SLC35B2 – Solute carrier family 35 member B2, Chlorocebus sabaeus

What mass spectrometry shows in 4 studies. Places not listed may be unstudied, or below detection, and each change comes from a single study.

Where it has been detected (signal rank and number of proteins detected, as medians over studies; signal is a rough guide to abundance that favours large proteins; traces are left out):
  COS-7 cells — #1300 of 7900 (1 study)
  Vero E6 cells — #1600 of 6100 (1 study)
  Vero E6 cells (Chlorocebus sabaeus with Severe acute respiratory syndrome coronavirus 2) — #2700 of 4400 (3 studies, 1800 to 2900)